== palm2akap2 – Palm2 and akap2 fusion, Danio rerio ==

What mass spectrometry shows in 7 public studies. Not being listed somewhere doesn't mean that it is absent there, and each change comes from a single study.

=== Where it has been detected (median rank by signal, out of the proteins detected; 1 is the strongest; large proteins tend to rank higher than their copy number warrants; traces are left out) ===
larval trunk: rank 880 of 5700 (1 study)
PAC2 cells: rank 1500 of 6400 (1 study)
heart: rank 730 of 1200 (1 study)
eye: rank 1100 of 2700 (1 study)
larva: rank 2500 of 6000 (1 study)
liver: rank 2800 of 5200 (1 study)

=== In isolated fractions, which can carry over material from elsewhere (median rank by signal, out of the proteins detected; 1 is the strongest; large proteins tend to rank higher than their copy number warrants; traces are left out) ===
lens, nucleus: rank 220 of 1500 (1 study)
lens, cortex: rank 360 of 1600 (1 study)